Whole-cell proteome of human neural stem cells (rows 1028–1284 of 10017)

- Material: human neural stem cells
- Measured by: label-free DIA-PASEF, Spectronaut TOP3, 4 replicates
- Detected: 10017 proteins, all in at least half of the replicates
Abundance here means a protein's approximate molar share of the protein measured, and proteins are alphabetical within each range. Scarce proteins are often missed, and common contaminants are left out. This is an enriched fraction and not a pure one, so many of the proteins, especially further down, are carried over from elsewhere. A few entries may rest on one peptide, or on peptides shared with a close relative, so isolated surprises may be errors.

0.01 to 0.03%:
- AASS Alpha-aminoadipic semialdehyde synthase, mitochondrial | usual location: mitochondrion
- ABHD10 Palmitoyl-protein thioesterase ABHD10, mitochondrial | usual location: mitochondrion
- ABI2 Abl interactor 2 | usual location: cytoplasm and nucleus
- ACACA Acetyl-CoA carboxylase 1 | usual location: cytoplasm and cytosol
- ACAD9 Complex I assembly factor ACAD9, mitochondrial | usual location: mitochondrion
- ACSL3 Fatty acid CoA ligase Acsl3 | usual location: mitochondrion and peroxisome
- AFDN Afadin | usual location: cell junction and adherens junction
- AGK Acylglycerol kinase, mitochondrial | usual location: mitochondrion
- AGPAT4 1-acyl-sn-glycerol-3-phosphate acyltransferase delta | usual location: endoplasmic reticulum
- AHSA1 Activator of 90 kDa heat shock protein ATPase homolog 1 | usual location: cytoplasm and cytosol
- ALDH1B1 Aldehyde dehydrogenase X, mitochondrial | usual location: mitochondrion
- ALDH6A1 Methylmalonate-semialdehyde/malonate-semialdehyde dehydrogenase [acylating], mitochondrial | usual location: mitochondrion
- ANXA1 Annexin A1 | usual location: nucleus and cytoplasm
- ANXA2 Annexin A2 | usual location: secreted and extracellular space
- AP1B1 AP-1 complex subunit beta-1 | usual location: Golgi and cytoplasmic vesicle
- AP1M1 AP-1 complex subunit mu-1 | usual location: Golgi and cytoplasmic vesicle
- AP2A2 AP-2 complex subunit alpha-2 | usual location: cell membrane and membrane
- ARL6IP1 ADP-ribosylation factor-like protein 6-interacting protein 1 | usual location: endomembrane system and endoplasmic reticulum
- ARL6IP5 PRA1 family protein 3 | usual location: endoplasmic reticulum and cell membrane
- ARPC2 Actin-related protein 2/3 complex subunit 2 | usual location: cytoplasm and cytoskeleton
- ARPC3 Actin-related protein 2/3 complex subunit 3 | usual location: cytoplasm and cytoskeleton
- ATP1B1 Sodium/potassium-transporting ATPase subunit beta-1 | usual location: cell membrane and apical cell membrane
- ATP5PB ATP synthase peripheral stalk subunit b, mitochondrial | usual location: mitochondrion
- ATP6V1A V-type proton ATPase catalytic subunit A | usual location: cytoplasm and cytosol
- ATP6V1D V-type proton ATPase subunit D | usual location: membrane and cytoplasmic vesicle
- BDH2 Dehydrogenase/reductase SDR family member 6 | usual location: cytoplasm
- BOD1L1 Biorientation of chromosomes in cell division protein 1-like 1 | usual location: chromosome
- BTF3 Transcription factor BTF3 | usual location: cytoplasm and nucleus
- CAP2 Adenylyl cyclase-associated protein 2 | usual location: cell membrane
- CARS1 Cysteine--tRNA ligase, cytoplasmic | usual location: cytoplasm
- CCDC12 Coiled-coil domain-containing protein 12
- CD276 CD276 antigen | usual location: membrane
- CDC73 Parafibromin | usual location: nucleus
- CEP170 Centrosomal protein of 170 kDa | usual location: cytoplasm and cytoskeleton
- CHLSN Protein cholesin | usual location: secreted
- CHMP4B Charged multivesicular body protein 4b | usual location: cytoplasm and cytosol
- CKAP5 Cytoskeleton-associated protein 5 | usual location: cytoplasm and cytoskeleton
- CLASP1 CLIP-associating protein 1 | usual location: cytoplasm and cytoskeleton
- CNN1 Calponin-1
- CNOT1 CCR4-NOT transcription complex subunit 1 | usual location: cytoplasm and p-body
- CNTFR Ciliary neurotrophic factor receptor subunit alpha | usual location: cell membrane
- COPE Coatomer subunit epsilon | usual location: cytoplasm and Golgi
- COPS4 COP9 signalosome complex subunit 4 | usual location: cytoplasm and nucleus
- CPD Carboxypeptidase D | usual location: cell membrane
- CPNE3 Copine-3 | usual location: nucleus and cytoplasm
- CPSF3 Cleavage and polyadenylation specificity factor subunit 3 | usual location: nucleus
- CRB2 Protein crumbs homolog 2 | usual location: apical cell membrane and cytoplasm
- CSTF2 Cleavage stimulation factor subunit 2 | usual location: nucleus
- CSTF3 Cleavage stimulation factor subunit 3 | usual location: nucleus
- CTNNA2 Catenin alpha-2 | usual location: cell membrane and cytoplasm
- CTNNBL1 Beta-catenin-like protein 1 | usual location: nucleus and cytoplasm
- CTPS2 CTP synthase 2
- CUL3 Cullin-3 | usual location: nucleus and Golgi
- CUTA Protein CutA
- CWC27 Spliceosome-associated protein CWC27 homolog | usual location: nucleus
- CYCS Cytochrome c | usual location: mitochondrion
- CYP20A1 Cytochrome P450 20A1 | usual location: membrane
- CYRIB CYFIP-related Rac1 interactor B | usual location: membrane and mitochondrion
- DDT D-dopachrome decarboxylase | usual location: cytoplasm
- DECR1 2,4-dienoyl-CoA reductase [(3E)-enoyl-CoA-producing], mitochondrial | usual location: mitochondrion
- DHCR7 7-dehydrocholesterol reductase | usual location: endoplasmic reticulum
- DHX30 ATP-dependent RNA helicase DHX30 | usual location: cytoplasm and mitochondrion
- DLST Dihydrolipoyllysine-residue succinyltransferase component of 2-oxoglutarate dehydrogenase complex, mitochondrial | usual location: mitochondrion and nucleus
- DPM1 Dolichol-phosphate mannosyltransferase subunit 1 | usual location: endoplasmic reticulum
- DPM3 Dolichol-phosphate mannosyltransferase subunit 3 | usual location: endoplasmic reticulum
- DR1 Protein Dr1 | usual location: nucleus
- DRAP1 Dr1-associated corepressor | usual location: nucleus
- DYNC1LI2 Cytoplasmic dynein 1 light intermediate chain 2 | usual location: cytoplasm and cytoskeleton
- DYNLL2 Dynein light chain 2, cytoplasmic | usual location: cytoplasm and cytoskeleton
- EBNA1BP2 Probable rRNA-processing protein EBP2 | usual location: nucleus and nucleolus
- ECH1 Delta(3,5)-Delta(2,4)-dienoyl-CoA isomerase, mitochondrial | usual location: mitochondrion and peroxisome
- EEF1E1 Eukaryotic translation elongation factor 1 epsilon-1 | usual location: cytoplasm and cytosol
- EIF2A Eukaryotic translation initiation factor 2A
- EIF2B5 Translation initiation factor eIF2B subunit epsilon | usual location: cytoplasm and cytosol
- EIF2S3 Eukaryotic translation initiation factor 2 subunit 3 | usual location: cytoplasm and cytosol
- EIF5B Eukaryotic translation initiation factor 5B | usual location: cytoplasm
- ELMOD2 ELMO domain-containing protein 2
- ELOB Elongin-B | usual location: nucleus
- EMG1 Ribosomal RNA small subunit methyltransferase NEP1 | usual location: nucleus and nucleolus
- ENAH Protein enabled homolog | usual location: cytoplasm and cytoskeleton
- ENO2 Gamma-enolase | usual location: cytoplasm and cell membrane
- ENY2 Transcription and mRNA export factor ENY2 | usual location: nucleus and nucleoplasm
- ERG28 Ergosterol biosynthetic protein 28 homolog | usual location: endoplasmic reticulum
- ERLIN1 Erlin-1 | usual location: endoplasmic reticulum
- ETFB Electron transfer flavoprotein subunit beta | usual location: mitochondrion
- EXOC8 Exocyst complex component 8 | usual location: cytoplasm and perinuclear region
- EXOSC7 Exosome complex component RRP42 | usual location: nucleus and nucleolus
- EXOSC9 Exosome complex component RRP45 | usual location: cytoplasm and nucleus
- FAM184B Protein FAM184B
- FDXR NADPH:adrenodoxin oxidoreductase, mitochondrial | usual location: mitochondrion
- FGFBP3 Fibroblast growth factor-binding protein 3 | usual location: secreted
- FHL1 Four and a half LIM domains protein 1 | usual location: cytoplasm and nucleus
- FKBP8 Peptidyl-prolyl cis-trans isomerase FKBP8 | usual location: mitochondrion
- FLOT1 Flotillin-1 | usual location: cell membrane and endosome
- GCN1 Stalled ribosome sensor GCN1 | usual location: cytoplasm
- GDI1 Rab GDP dissociation inhibitor alpha | usual location: cytoplasm and Golgi
- GMFB Glia maturation factor beta
- GORASP2 Golgi reassembly-stacking protein 2 | usual location: Golgi and endoplasmic reticulum
- GPX8 Probable glutathione peroxidase 8 | usual location: membrane
- GRSF1 G-rich sequence factor 1 | usual location: mitochondrion and cytoplasm
- GSS Glutathione synthetase
- GTF2F2 General transcription factor IIF subunit 2 | usual location: nucleus
- HADH Hydroxyacyl-coenzyme A dehydrogenase, mitochondrial | usual location: mitochondrion
- HDAC1 Histone deacetylase 1 | usual location: nucleus
- HELLS Lymphoid-specific helicase | usual location: nucleus
- HEXB Beta-hexosaminidase subunit beta | usual location: lysosome and cytoplasmic vesicle
- HK1 Hexokinase-1 | usual location: mitochondrion and cytoplasm
- HMGB1 High mobility group protein B1 | usual location: nucleus and chromosome
- HPRT1 Hypoxanthine-guanine phosphoribosyltransferase | usual location: cytoplasm
- IDE Insulin-degrading enzyme | usual location: cytoplasm and cytosol
- IGF2R Cation-independent mannose-6-phosphate receptor | usual location: Golgi and endosome membrane
- IST1 IST1 homolog | usual location: cytoplasmic vesicle and cytoplasm
- ITPR2 Inositol 1,4,5-trisphosphate-gated calcium channel ITPR2 | usual location: endoplasmic reticulum and cytoplasmic vesicle
- IWS1 Protein IWS1 homolog | usual location: nucleus
- JPT1 Jupiter microtubule associated homolog 1 | usual location: nucleus and cytoplasm
- KDM1A Lysine-specific histone demethylase 1A | usual location: nucleus and chromosome
- KDM3B Lysine-specific demethylase 3B | usual location: nucleus
- KLC1 Kinesin light chain 1 | usual location: cell projection and growth cone
- KNOP1 Lysine-rich nucleolar protein 1 | usual location: nucleus and nucleolus
- KPNA3 Importin subunit alpha-4 | usual location: cytoplasm and nucleus
- KRAS GTPase KRas | usual location: cell membrane and endomembrane system
- LASP1 LIM and SH3 domain protein 1 | usual location: cytoplasm and cell cortex
- LRRC57 Leucine-rich repeat-containing protein 57 | usual location: membrane
- MACF1 Microtubule-actin cross-linking factor 1, isoforms 1/2/3/4/5 | usual location: cytoplasm and cytoskeleton
- MAD2L1 Mitotic spindle assembly checkpoint protein MAD2A | usual location: nucleus and chromosome
- MAGED2 Melanoma-associated antigen D2
- MAP2K6 Dual specificity mitogen-activated protein kinase kinase 6 | usual location: nucleus and cytoplasm
- MOB4 MOB-like protein phocein | usual location: cytoplasm and perinuclear region
- MRPL1 Large ribosomal subunit protein uL1m | usual location: mitochondrion
- MRPL12 Large ribosomal subunit protein bL12m | usual location: mitochondrion
- MRPL15 Large ribosomal subunit protein uL15m | usual location: mitochondrion
- MRPL45 Large ribosomal subunit protein mL45 | usual location: mitochondrion
- MRPS22 Small ribosomal subunit protein mS22 | usual location: mitochondrion
- MSI2 RNA-binding protein Musashi homolog 2 | usual location: cytoplasm
- MT-ND2 NADH-ubiquinone oxidoreductase chain 2 | usual location: mitochondrion
- MTA1 Metastasis-associated protein MTA1 | usual location: nucleus and cytoplasm
- MYG1 MYG1 exonuclease | usual location: nucleus and nucleoplasm
- MYH11 Myosin-11 | usual location: melanosome
- MYO5A Unconventional myosin-Va
- NAXE NAD(P)H-hydrate epimerase | usual location: mitochondrion and secreted
- NCALD Neurocalcin-delta
- NCSTN Nicastrin | usual location: membrane and cytoplasmic vesicle membrane
- NDUFA4 Cytochrome c oxidase subunit NDUFA4 | usual location: mitochondrion
- NDUFA9 NADH dehydrogenase [ubiquinone] 1 alpha subcomplex subunit 9, mitochondrial | usual location: mitochondrion
- NDUFV1 NADH dehydrogenase [ubiquinone] flavoprotein 1, mitochondrial | usual location: mitochondrion
- NEK9 Serine/threonine-protein kinase Nek9 | usual location: cytoplasm and nucleus
- NELFB Negative elongation factor B | usual location: nucleus
- NHERF1 Na(+)/H(+) exchange regulatory cofactor NHE-RF1 | usual location: cytoplasm and apical cell membrane
- NIN Ninein | usual location: cytoplasm and cytoskeleton
- NME2 Nucleoside diphosphate kinase B | usual location: cytoplasm and cell projection
- NMT1 Glycylpeptide N-tetradecanoyltransferase 1 | usual location: cytoplasm and cytosol
- NNT NAD(P) transhydrogenase, mitochondrial | usual location: mitochondrion
- NOP56 Nucleolar protein 56 | usual location: nucleus and nucleolus
- NUP107 Nuclear pore complex protein Nup107 | usual location: nucleus and nuclear pore complex
- NUP155 Nuclear pore complex protein Nup155 | usual location: nucleus and nuclear pore complex
- NUP160 Nuclear pore complex protein Nup160 | usual location: nucleus and nuclear pore complex
- NUP35 Nucleoporin NUP35 | usual location: nucleus and nuclear pore complex
- NUP62 Nuclear pore glycoprotein p62 | usual location: nucleus and nuclear pore complex
- OCIAD1 OCIA domain-containing protein 1 | usual location: endosome
- OSBPL8 Oxysterol-binding protein-related protein 8 | usual location: endoplasmic reticulum and nucleus
- OXCT1 Succinyl-CoA:3-ketoacid coenzyme A transferase 1, mitochondrial | usual location: mitochondrion
- P4HA1 Prolyl 4-hydroxylase subunit alpha-1 | usual location: endoplasmic reticulum
- PAWR PRKC apoptosis WT1 regulator protein | usual location: cytoplasm and nucleus
- PCCB Propionyl-CoA carboxylase beta chain, mitochondrial | usual location: mitochondrion
- PCNP PEST proteolytic signal-containing nuclear protein | usual location: nucleus
- PDCD5 Programmed cell death protein 5
- PDHA1 Pyruvate dehydrogenase E1 component subunit alpha, somatic form, mitochondrial | usual location: mitochondrion
- PDS5B Sister chromatid cohesion protein PDS5 homolog B | usual location: nucleus
- PEPD Xaa-Pro dipeptidase
- PFDN2 Prefoldin subunit 2 | usual location: nucleus and cytoplasm
- PFDN6 Prefoldin subunit 6
- PFKL ATP-dependent 6-phosphofructokinase, liver type | usual location: cytoplasm
- PFKM ATP-dependent 6-phosphofructokinase, muscle type | usual location: cytoplasm
- PGP Glycerol-3-phosphate phosphatase
- PHF21A PHD finger protein 21A | usual location: nucleus
- PICALM Phosphatidylinositol-binding clathrin assembly protein | usual location: cell membrane and membrane
- PLIN3 Perilipin-3 | usual location: lipid droplet and endosome membrane
- PNP Purine nucleoside phosphorylase | usual location: cytoplasm
- POFUT1 GDP-fucose protein O-fucosyltransferase 1 | usual location: endoplasmic reticulum
- POLR2C DNA-directed RNA polymerase II subunit RPB3 | usual location: nucleus
- POR NADPH--cytochrome P450 reductase | usual location: endoplasmic reticulum
- PPID Peptidyl-prolyl cis-trans isomerase D | usual location: cytoplasm and nucleus
- PPP5C Serine/threonine-protein phosphatase 5 | usual location: nucleus and cytoplasm
- PRDX4 Peroxiredoxin-4 | usual location: cytoplasm and endoplasmic reticulum
- PRPF3 U4/U6 small nuclear ribonucleoprotein Prp3 | usual location: nucleus
- PRRC2A Protein PRRC2A | usual location: cytoplasm and nucleus
- PYCR1 Pyrroline-5-carboxylate reductase 1, mitochondrial | usual location: mitochondrion
- RAB5A Ras-related protein Rab-5A | usual location: cell membrane and early endosome membrane
- RAB6A Ras-related protein Rab-6A | usual location: Golgi and cytoplasmic vesicle
- RALY RNA-binding protein Raly | usual location: nucleus
- RBM17 Splicing factor 45 | usual location: nucleus
- RBM25 RNA-binding protein 25 | usual location: nucleus and cytoplasm
- RDH11 Retinol dehydrogenase 11 | usual location: endoplasmic reticulum
- RDX Radixin | usual location: cell membrane and cytoplasm
- RFC3 Replication factor C subunit 3 | usual location: nucleus
- RNPEP Aminopeptidase B | usual location: secreted
- RO60 RNA-binding protein RO60 | usual location: cytoplasm
- RPA2 Replication protein A 32 kDa subunit | usual location: nucleus and pml body
- RPA3 Replication protein A 14 kDa subunit | usual location: nucleus
- RPL10 Large ribosomal subunit protein uL16 | usual location: cytoplasm
- RPL36A Large ribosomal subunit protein eL42 | usual location: cytoplasm
- RPRD1B Regulation of nuclear pre-mRNA domain-containing protein 1B | usual location: nucleus
- RPS27A Ubiquitin-ribosomal protein eS31 fusion protein | usual location: cytoplasm and nucleus
- RPS28 Small ribosomal subunit protein eS28 | usual location: cytoplasm and cytosol
- RRP1B Ribosomal RNA processing protein 1 homolog B | usual location: nucleus and nucleolus
- SARS2 Serine--tRNA ligase, mitochondrial | usual location: mitochondrion
- SART1 U4/U6.U5 tri-snRNP-associated protein 1 | usual location: nucleus
- SCRN1 Secernin-1 | usual location: cytoplasm
- SDCBP Syntenin-1 | usual location: cell junction and focal adhesion
- SDE2 Splicing regulator SDE2 | usual location: nucleus and cytoplasm
- SEC23A Protein transport protein Sec23A | usual location: cytoplasmic vesicle and copii-coated vesicle membrane
- SEC31A Protein transport protein Sec31A | usual location: cytoplasm and cytoplasmic vesicle
- SEC61B Protein transport protein Sec61 subunit beta | usual location: endoplasmic reticulum
- SELENBP1 Methanethiol oxidase | usual location: nucleus and cytoplasm
- SF3B4 Splicing factor 3B subunit 4 | usual location: nucleus
- SF3B6 Splicing factor 3B subunit 6 | usual location: nucleus
- SGPL1 Sphingosine-1-phosphate lyase 1 | usual location: endoplasmic reticulum
- SH3PXD2B SH3 and PX domain-containing protein 2B | usual location: cytoplasm and cell projection
- SLC25A4 ADP/ATP translocase 1 | usual location: mitochondrion and membrane
- SLC25A5 ADP/ATP translocase 2 | usual location: mitochondrion and membrane
- SMARCA5 SWI/SNF-related matrix-associated actin-dependent regulator of chromatin subfamily A member 5 | usual location: nucleus and chromosome
- SMC1A Structural maintenance of chromosomes protein 1A | usual location: nucleus and chromosome
- SNAPIN SNARE-associated protein Snapin | usual location: membrane and cytoplasm
- SNRNP40 U5 small nuclear ribonucleoprotein 40 kDa protein | usual location: nucleus
- SNX6 Sorting nexin-6 | usual location: early endosome and early endosome membrane
- SPOP Speckle-type POZ protein | usual location: nucleus and cytoplasm
- SPTLC1 Serine palmitoyltransferase 1 | usual location: endoplasmic reticulum
- SRSF6 Serine/arginine-rich splicing factor 6 | usual location: nucleus
- STAG1 Cohesin subunit SA-1 | usual location: nucleus and chromosome
- SUCLG1 Succinate--CoA ligase [ADP/GDP-forming] subunit alpha, mitochondrial | usual location: mitochondrion
- SYNE1 Nesprin-1 | usual location: nucleus and cytoplasm
- TAX1BP1 Tax1-binding protein 1 | usual location: cytoplasm and mitochondrion
- TIA1 Cytotoxic granule associated RNA binding protein TIA1 | usual location: nucleus and cytoplasm
- TMA7 Translation machinery-associated protein 7
- TMED5 Transmembrane emp24 domain-containing protein 5 | usual location: endoplasmic reticulum and Golgi
- TMEM258 Dolichyl-diphosphooligosaccharide--protein glycosyltransferase subunit TMEM258 | usual location: membrane and endoplasmic reticulum
- TMEM97 Sigma intracellular receptor 2 | usual location: rough endoplasmic reticulum membrane and nucleus
- TOMM70 Mitochondrial import receptor subunit TOM70 | usual location: mitochondrion
- TP53I11 Tumor protein p53-inducible protein 11 | usual location: membrane
- TP53I3 Quinone oxidoreductase PIG3
- TPP1 Tripeptidyl-peptidase 1 | usual location: lysosome and melanosome
- TRA2B Transformer-2 protein homolog beta | usual location: nucleus
- TRMT10C tRNA methyltransferase 10 homolog C | usual location: mitochondrion
- TTLL12 Tubulin--tyrosine ligase-like protein 12 | usual location: cytoplasm and midbody
- TXNDC12 Thioredoxin domain-containing protein 12 | usual location: endoplasmic reticulum
- TYMS Thymidylate synthase | usual location: nucleus and cytoplasm
- UBAP2L Ubiquitin-associated protein 2-like | usual location: nucleus and chromosome
- UFL1 E3 UFM1-protein ligase 1 | usual location: endoplasmic reticulum and cytoplasm
- UMPS Uridine 5'-monophosphate synthase
- USP7 Ubiquitin carboxyl-terminal hydrolase 7 | usual location: nucleus and cytoplasm
- WARS1 Tryptophan--tRNA ligase, cytoplasmic | usual location: cytoplasm
- WBP11 WW domain-binding protein 11 | usual location: nucleus and cytoplasm
- WDR82 WD repeat-containing protein 82 | usual location: nucleus and chromosome
- XPNPEP1 Xaa-Pro aminopeptidase 1 | usual location: cytoplasm and cytosol
- YTHDF2 YTH domain-containing family protein 2 | usual location: cytoplasm and cytosol
- ZC3H15 Zinc finger CCCH domain-containing protein 15 | usual location: cytoplasm and nucleus
- ZNF638 Zinc finger protein 638 | usual location: nucleus